## Mus musculus Gpt (Alanine aminotransferase 1)

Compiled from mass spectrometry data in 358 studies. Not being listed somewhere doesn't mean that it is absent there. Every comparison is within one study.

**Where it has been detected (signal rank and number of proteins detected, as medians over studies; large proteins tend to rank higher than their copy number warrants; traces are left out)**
liver [rank 290 of 4300 (95 studies, middle half 230 to 400)]
gonadal adipose tissue [rank 420 of 6400 (1 study)]
subcutaneous white adipose tissue [rank 460 of 6100 (3 studies, 260 to 780)]
subcutaneous adipose tissue [rank 470 of 6200 (2 studies, 330 to 610)]
epididymal white adipose tissue [rank 440 of 4800 (5 studies, 270 to 730)]
visceral adipose tissue [rank 520 of 6300 (2 studies, 360 to 690)]
jejunum [rank 460 of 4500 (4 studies, 160 to 1100)]
small intestine [rank 540 of 5200 (3 studies, 370 to 840)]
type II pneumocytes [rank 300 of 1600 (1 study)]
3T3-L1 adipocytes [rank 420 of 2200 (1 study)]
intestine [rank 690 of 6000 (4 studies, 200 to 1700)]
primary hepatocytes [rank 630 of 4900 (2 studies, 300 to 960)]
pancreas [rank 640 of 4800 (4 studies, 280 to 1500)]
adipose tissue [rank 790 of 6500 (1 study)]
stomach [rank 890 of 7700 (3 studies, 810 to 4300)]
soleus muscle [rank 660 of 4200 (7 studies, 330 to 750)]
gonadal white adipose tissue [rank 330 of 1000 (1 study)]
hepatocytes [rank 620 of 3600 (6 studies, 200 to 1600)]
proximal colon [rank 820 of 5900 (1 study)]
ileum [rank 690 of 3800 (2 studies, 680 to 710)]
right ventricle [rank 810 of 4800 (4 studies, 680 to 850)]
diaphragm [rank 940 of 6100 (1 study)]
left ventricle [rank 880 of 4700 (6 studies, 670 to 990)]
gonadal white adipocytes [rank 1100 of 7600 (1 study)]
brown adipose tissue [rank 800 of 3800 (12 studies, middle half 680 to 940)]
alveolar type 2 cells [rank 800 of 3700 (1 study)]
heart infarct border zone [rank 720 of 2900 (1 study)]
midbrain [rank 960 of 5100 (1 study)]
cecum [rank 900 of 4200 (1 study)]
astrocytes [rank 1100 of 6200 (1 study)]
paw skin [rank 1200 of 6900 (2 studies, 900 to 1500)]
tear fluid [rank 480 of 1100 (1 study)]
BV-2 cells [rank 1100 of 6000 (5 studies, 880 to 2000)]
heart [rank 960 of 3900 (29 studies, middle half 810 to 1300)]
small intestine epithelium [rank 1000 of 4200 (2 studies, 880 to 1100)]
triceps brachii muscle [rank 700 of 2000 (1 study)]
saliva [rank 830 of 2700 (1 study)]
skeletal muscle [rank 900 of 3200 (15 studies, middle half 580 to 1100)]
quadriceps muscle [rank 1100 of 4200 (2 studies, 500 to 1600)]
gastrocnemius muscle [rank 930 of 3100 (6 studies, 430 to 1400)]
heart left ventricle [rank 1100 of 4600 (4 studies, 1000 to 1500)]
muscle [rank 1000 of 3500 (2 studies, 930 to 1100)]
cardiomyocytes [rank 1100 of 3900 (2 studies, 910 to 1200)]
cancer-associated fibroblasts [rank 1300 of 5500 (1 study)]
tibialis anterior muscle [rank 810 of 2000 (3 studies, 760 to 990)]
rectus femoris muscle [rank 960 of 2700 (1 study)]
cornea [rank 650 of 1100 (1 study)]
skin [rank 1500 of 5100 (2 studies, 1000 to 1900)]
large intestine [rank 1800 of 7300 (1 study)]
immortalized macrophages [rank 1500 of 4900 (1 study)]
intestinal crypts [rank 1400 of 4100 (1 study)]
muscle-tendon junction [rank 1300 of 3400 (1 study)]
distal colon [rank 1800 of 6000 (1 study)]
left atrium [rank 1700 of 5300 (2 studies, 980 to 2400)]
spinal cord [rank 1700 of 5400 (2 studies, 1500 to 2000)]
corpus callosum [rank 1700 of 5100 (2 studies, 1600 to 1800)]
AML12 cells [rank 1500 of 4100 (3 studies, 1100 to 2800)]
lung [rank 1800 of 5800 (17 studies, middle half 1400 to 2300)]
right atrium [rank 1900 of 5500 (2 studies, 880 to 2900)]
primary neurons [rank 2500 of 9200 (1 study)]
intestinal epithelial cells [rank 2200 of 7300 (1 study)]
skeletal muscle fibers [rank 1100 of 1800 (1 study)]
cortex [rank 2000 of 5400 (2 studies, 1300 to 2800)]
sciatic nerve [rank 2200 of 6400 (5 studies, 1700 to 3300)]
back skin dermis [rank 1200 of 1900 (1 study)]
thalamus [rank 2700 of 8800 (1 study)]
peripheral nerve [rank 1600 of 2900 (1 study)]
cerebellum [rank 2300 of 5500 (7 studies, 1500 to 3800)]
nucleus accumbens [rank 2300 of 5400 (1 study)]
submandibular gland [rank 2000 of 3900 (1 study)]
kidney [rank 2400 of 5800 (14 studies, middle half 1900 to 2600)]
hippocampus [rank 2300 of 5200 (23 studies, middle half 2000 to 2800)]
brain [rank 2500 of 5900 (27 studies, middle half 1800 to 2800)]
cerebral cortex [rank 2700 of 6700 (8 studies, middle half 1800 to 3000)]
sublingual gland [rank 2200 of 3900 (1 study)]
kidney tubules [rank 2700 of 6100 (2 studies, 2100 to 3300)]
tendon [rank 2100 of 3600 (1 study)]
back skin [rank 2200 of 3600 (1 study)]
hypothalamus [rank 2900 of 6200 (6 studies, 1100 to 4200)]
forebrain [rank 3200 of 7600 (1 study)]
frontal cortex [rank 2700 of 5400 (2 studies, 2100 to 3400)]
forepaw [rank 2300 of 3500 (1 study)]
lung tumor [rank 2900 of 5500 (1 study)]
prefrontal cortex [rank 3100 of 6200 (3 studies, 2800 to 3300)]
striatum [rank 3200 of 6500 (5 studies, 1200 to 4200)]
colon [rank 3200 of 6100 (6 studies, 1700 to 5500)]
microglia [rank 3500 of 6200 (3 studies, 1100 to 5300)]
gastric epithelial cells [rank 2900 of 4400 (1 study)]
neuroblastoma tumor [rank 4000 of 8200 (2 studies, 3700 to 4300)]
colon (Mus musculus with Citrobacter rodentium) [rank 3300 of 4700 (1 study)]
olfactory bulb [rank 3500 of 5200 (2 studies, 2500 to 4600)]
spleen [rank 4600 of 8500 (2 studies, 4500 to 4700)]
bone marrow [rank 4400 of 7600 (2 studies, 2600 to 6100)]
liver sinusoidal endothelial cells [rank 4100 of 6500 (1 study)]
mammary xenograft tumor (Homo sapiens with Mus musculus) [rank 4700 of 8100 (1 study)]
thoracic aorta [rank 4800 of 7900 (1 study)]
dorsal root ganglion [rank 5900 of 8800 (2 studies, 5300 to 6600)]
glomeruli [rank 6300 of 9700 (1 study)]

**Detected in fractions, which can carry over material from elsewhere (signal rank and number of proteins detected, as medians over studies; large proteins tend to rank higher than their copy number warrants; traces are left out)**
liver, post-nuclear supernatant [rank 130 of 3800 (1 study)]
liver, cytoplasm [rank 220 of 6600 (1 study)]
primary hepatocytes, culture medium [rank 140 of 2900 (1 study)]
liver, extracellular vesicles [rank 110 of 1400 (1 study)]
gonadal white adipocytes, culture medium [rank 390 of 6900 (1 study)]
liver, membranes [rank 470 of 3500 (1 study)]
Renca cells, extracellular vesicles [rank 240 of 840 (1 study)]
gastrocnemius muscle, soluble fraction [rank 570 of 4300 (1 study)]
liver, nuclear extract [rank 760 of 6500 (1 study)]
hepatocytes, culture medium [rank 370 of 1400 (1 study)]
liver, extracellular matrix [rank 540 of 2800 (1 study)]
heart left ventricle, soluble fraction [rank 860 of 3800 (1 study)]
liver, mitochondria [rank 790 of 2700 (1 study)]
heart, membranes [rank 1300 of 4900 (1 study)]

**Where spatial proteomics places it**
cytoplasm [liver]

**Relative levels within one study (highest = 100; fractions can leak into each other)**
right ventricle 100, left ventricle 80, left atrium 11, right atrium 8
liver 100, brain 14, kidney 11
BV-2 cells 100, microglia 2
liver 100, kidney 15, brain 13
liver 100, gonadal adipose tissue 90, subcutaneous white adipose tissue 83, heart 72, down to bone marrow 9
paw skin 100, dorsal spinal cord 90, sciatic nerve 87, dorsal root ganglion 15
tectum 100, septum 97, striatum 96, cerebellum 92, down to olfactory bulb 43

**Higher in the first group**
biceps femoris muscle of young mice | voluntary wheel running vs sedentary, female mice at ZT4 | 1.5x (n=3)
blood plasma of haptoglobin-knockout mice | 5 days after Trypanosoma brucei brucei infection vs before infection, in haptoglobin-knockout mice | quantified only in Hp-/-, infected (n=4)
brain of C57BL/6J mice | 4 weeks vs 1 week of age | 3.2x (n=9)
mouse small intestinal organoids grown in culture | hymeglusin vs untreated control | 2.4x (n=3)
mini-gut organoids grown from mouse Lgr5+ intestinal stem cells in Matrigel | differentiated enterocyte-like state (Wnt inhibition with IWP-2) vs crypt-like state (Wnt stimulation with CHIR99021) | 6.3x (n=3)
mini-gut organoids grown in Matrigel from mouse Lgr5+ intestinal stem cells | differentiated (Wnt inhibition, IWP-2) vs crypt-like (Wnt stimulation, CHIR99021) | 6x (n=3)
small intestinal organoids from VillinCreER T2 Cdk8 flox/flox Cdk19 knockout mice | 4-OHT-induced Cdk8 deletion (Cdk8/19 knockout) vs ethanol vehicle | 2x (n=3)
kidney of adult male C57Bl6 mice | 30% caloric restriction vs ad libitum feeding, both with vehicle | 1.5x (n=5)
liver of male C57BL/6 mice | NPLC0393 vs no NPLC0393, both with CCl4 | 1.3x (n=3)
liver of C57BL/6J mice | 4 weeks vs 1 week of age | 95x (n=10)
cytoplasmic fraction of livers from 3-month-old C57BL/6 mice | p62 T352A knock-in vs p62 wild type, both with hepatocyte Atg7 knockout | 1.6x
liver of mice | long-acting glucagon analogue vs vehicle, chow diet | 1.7x (n=4)
sciatic nerve of C57BL/6J mice | 14-week-old vs 4-week-old females | 3x (n=3)
small intestinal crypts of young mice | dietary restriction vs ad libitum feeding | 2.1x (n=4)
tears of adult female mice | corneal abrasion (18 h) vs basal, in Pax6+/+ mice | 1.6x (n=5)

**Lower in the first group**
3T3-L1 adipocytes differentiated in culture | Lactobacillus reuteri lysate vs untreated, day 8 of differentiation | 3x (n=4)
tibial bone marrow of adult male C57BL/6JCrl mice | bispecific anti-sclerostin/DKK1 antibody vs vehicle, in chronic kidney disease mice | 1.8x (n=5)
interscapular brown adipose tissue of mice | high-fat diet vs normal chow diet | 1.6x (n=4)
C2C12 mouse myotubes | T-cadherin siRNA vs control siRNA | 2.5x (n=4)
cecum of adult female C57BL/6J mice | germ-free vs conventional microbiota | 1.9x (n=7)
EpCAM+ colonic epithelial cells sorted from distal colon of C57BL/6 mice | wild-type C. rodentium-attached cells (6 dpi) vs uninfected | 5.5x (n=3)
EpCAM+ colonic epithelial cells sorted from distal colon of C57BL/6 mice | CRM12 C. rodentium-attached cells (6 dpi) vs uninfected | 3.7x (n=3)
duodenum of adult MCPT5Cre x ST2f/f mast cell ST2 conditional knockout mice | Hpb infection (day 14) vs naive, in mast cell ST2 cKO mice | 1.9x (n=4)
epididymal visceral white adipose tissue of mice | 8 weeks high-fat diet vs 8 weeks regular chow | 7.5x (n=5)
epididymal visceral white adipose tissue of mice | 4 weeks high-fat diet then 4 weeks chow vs 8 weeks regular chow | 5.5x (n=5)
forepaws of mice | RDEB vs wild type, 10 weeks old | 4.6x (n=3)
medium conditioned for 24 h by gonadal white adipose tissue adipocytes from high-fat-diet-fed mice | medium from Atg7 knockout adipocytes vs medium from wild type adipocytes, both on high-fat diet | 3.9x (n=4)
heart tissue of mice | heterozygous Chchd10 mutant knock-in vs wild type | 3x (n=4)
heart of young mice | cardiac-specific Cox10 knockout vs wild type | 1.8x (n=5)
hearts of mice | AAV wild-type Rbm20 vs PBS, in wild-type mice | 1.6x (n=4)
hearts of mice | Rbm20-R636Q homozygous (DCM) vs wild type, both given PBS | 1.3x (n=4)
intestinal epithelial cells isolated from the colon of mice | wild-type Citrobacter rodentium infection vs uninfected | 1.5x (n=2)
kidney of adult mice | unilateral ureteral obstruction vs sham operation | quantified only in Sham (n=5)
mitochondria isolated from liver of adult C3H/HeJ mice | DEN-induced tumor vs saline-treated liver | 1.6x (n=8)
liver of C57BL/6N-background mice | Apc/Smad4 intestinal cancer cachexia vs wild-type littermates, males | 1.4x (n=2)
liver of male C57BL/6 mice | CCl4 vs olive oil control | 1.3x (n=3)
liver of LAP-tTA/tetO-MYC mice | MYC-driven hepatocellular carcinoma (MYC on) vs normal liver (MYC off) | 3.2x (n=9)
cytoplasmic fraction of livers from 3-month-old C57BL/6 mice | hepatocyte-specific Atg7 knockout vs control | 1.5x
lung of adult C57BL/6J mice | bleomycin (21 days) vs PBS, in wild type | 1.5x (n=3)
allograft tumors of mouse melanoma cells grown in C57BL/6 mice | Ndufs4 knockout vs non-targeting control | 2.6x (n=4)
proximal colon of mice | treated vs untreated | 2.3x (n=8)
right ventricle of mice | Pkp2 conditional knockout vs control | 2.7x (n=5)
sciatic nerve of 4-week-old male mice | spared nerve injury vs sham surgery, 14 days after | 1.8x (n=6)

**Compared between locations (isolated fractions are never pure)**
Mus musculus | isolated brain endothelial cells vs full brain tissue | 18x lower (n=4)
Mus musculus | distal vs proximal colon epithelium | 4x lower (n=4)
Mus musculus | dorsal spinal cord vs dorsal root ganglia | 6.1x higher (n=6)
Mus musculus nuclear extract | kidney vs liver, ZT4 | 16x lower (n=3)
Mus musculus nuclear extract | kidney vs liver, ZT7 | 14x lower (n=3)
Mus musculus nuclear extract | kidney vs liver, ZT10 | 13x lower (n=3)
heart tissue of mice | left atrium vs left ventricle | 6.7x lower (n=3)
Mus musculus | Lgr5-high cells vs Lgr5-low cells | 8.1x lower (n=12)
Mus musculus | liver vs brain | 7.2x higher (n=2)
Mus musculus | liver vs brain | 7.4x higher (n=2)
Mus musculus membranes | lung vs liver | quantified only in Liver untreated (n=3)
Mus musculus nuclear extract | lung vs liver, ZT7 | 4.1x lower (n=3)
Mus musculus nuclear extract | lung vs liver, ZT10 | 25x lower (n=3)
heart tissue of mice | right atrium vs right ventricle | 12x lower (n=3)